== L-serine dehydratase/L-threonine deaminase (SDS), Homo sapiens ==

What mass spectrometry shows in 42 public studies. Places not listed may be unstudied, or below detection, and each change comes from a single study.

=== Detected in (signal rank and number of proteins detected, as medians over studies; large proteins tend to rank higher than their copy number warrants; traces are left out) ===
* THP-1 cells (Homo sapiens with Mycobacterium marinum)  #670 of 3100 (1 study)
* monocyte-derived macrophages  #1400 of 5700 (3 studies, 860 to 3300)
* primary hepatocytes  #1500 of 5400 (2 studies, 1300 to 1700)
* hepatocytes  #1300 of 3500 (7 studies, 690 to 2400)
* liver  #1700 of 4800 (18 studies, middle half 1400 to 1900)
* hepatocyte spheroids  #2000 of 3400 (2 studies, 1900 to 2100)
* monocyte-derived mature dendritic cells (Homo sapiens with Human alphaherpesvirus 1)  #2400 of 3900 (1 study)
* mature monocyte-derived dendritic cells (Homo sapiens with human herpesvirus 2)  #2400 of 3800 (1 study)
* microglia  #3400 of 7200 (1 study)
* THP-1 macrophages  #3100 of 5200 (2 studies, 2900 to 3300)
* iPSC-derived macrophages  #3500 of 6400 (2 studies, 2200 to 4800)
* metastatic pancreatic ductal adenocarcinoma tumor  #3700 of 7000 (1 study)
* melanoma  #4300 of 7300 (1 study)

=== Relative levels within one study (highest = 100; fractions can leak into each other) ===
* hepatocytes 100
* PLC/PRF/5 cells 100, Huh7 cells 1

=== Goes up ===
* hydrocortisone (2.75 µM, 48 h) vs vehicle [human H1944 lung adenocarcinoma cells grown after hormone deprivation]: 9.9-fold (n=3)
* serum-free substitute vs fetal bovine serum at seeding, 1 week culture [3D spheroids of primary human hepatocytes]: 39-fold (n=4)
* serum-free substitute vs fetal bovine serum at seeding, 2 weeks culture [3D spheroids of primary human hepatocytes]: 5.1-fold (n=4)
* serum-free substitute vs fetal bovine serum at seeding, 3 weeks culture [3D spheroids of primary human hepatocytes]: 11-fold (n=4)
* LPS (24 h) vs unstimulated [human iPSC-derived macrophages (KOLF2 line) differentiated in culture]: 3.1-fold (n=3)
* IFN-γ (24 h) vs no IFN-γ, both with negative control siRNA [human NCI-H1944 lung adenocarcinoma cells]: 1.7-fold (n=3)
* IFN-γ (48 h) vs no IFN-γ, both with negative control siRNA [human NCI-H1944 lung adenocarcinoma cells]: 1.8-fold (n=3)
* IFN-γ (24 h) vs no IFN-γ, both with PTP4A1 siRNA [human NCI-H1944 lung adenocarcinoma cells]: 1.6-fold (n=3)
* IFN-γ (48 h) vs no IFN-γ, both with PTP4A1 siRNA [human NCI-H1944 lung adenocarcinoma cells]: 1.5-fold (n=3)
* heat-inactivated MVA (12 h) vs mock-infected (12 h) [PMA-differentiated human THP-1 macrophages]: 3.8-fold (n=2)
* PMA-differentiated M0 macrophages vs undifferentiated THP-1 monocytes [PMA-differentiated human THP-1 macrophages vs human THP-1 cells]: quantified only in M0 (n=3)
* M1-like polarization (IFN-gamma + LPS) vs M0 macrophages [PMA-differentiated human THP-1 macrophages]: 1.8-fold (n=3)

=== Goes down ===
* hepatocellular carcinoma tumor vs adjacent non-tumor tissue [liver tissue from patients with hepatocellular carcinoma]: 5.1-fold (n=124)
* lymphocyte-rich hepatocellular carcinoma vs adjacent normal tissue [formalin-fixed paraffin-embedded liver tissue from patients with hepatocellular carcinoma]: 3.7-fold (n=13)

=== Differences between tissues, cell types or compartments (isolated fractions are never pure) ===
* hepatic stellate cells vs hepatocytes [Homo sapiens]: quantified only in Hepatocytes (n=3)
* liver sinusoidal endothelial cells vs hepatocytes [Homo sapiens]: quantified only in Hepatocytes (n=3)